Caenorhabditis elegans tyms-1 (Thymidylate synthase) [Q9N588]

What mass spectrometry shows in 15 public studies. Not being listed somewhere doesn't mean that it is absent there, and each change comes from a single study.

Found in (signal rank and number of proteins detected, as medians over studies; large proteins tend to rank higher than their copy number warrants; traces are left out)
• embryo; rank 420 of 1900 (1 study)
• whole organism; rank 1800 of 4500 (5 studies, 250 to 2500)
• whole body; rank 2100 of 5100 (3 studies, 1500 to 3000)
• larva; rank 2100 of 3300 (1 study)
• whole animal; rank 2700 of 5000 (3 studies, 1500 to 2800)
• young adult; rank 3600 of 5400 (1 study)

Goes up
• day 5 vs day 1 of adulthood, wild type — whole adult C. elegans worms — 2.7-fold (n=4)
• day 15 vs day 1 of adulthood, wild type — whole adult C. elegans worms — 1.5-fold (n=4)
• daf-2(e1370) vs wild type, both at day 15 of adulthood — whole adult C. elegans worms — 1.9-fold (n=4)
• 200 µg/mL silica nanoparticles vs water mock control — whole 4-day-old adult Caenorhabditis elegans EG1285 unc-47p::GFP GABAergic reporter worms — 2.1-fold (n=6)
• cisplatin (300 ug/ml, 6 h) vs untreated, in sek-1 mutants — 1-day-old adult Caenorhabditis elegans sek-1 mutant worms — 1.5-fold (n=4)

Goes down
• tif-1A RNAi vs control RNAi at adult day 12 — whole adult Caenorhabditis elegans worms fed E. coli HT115 — 2.4-fold (n=5)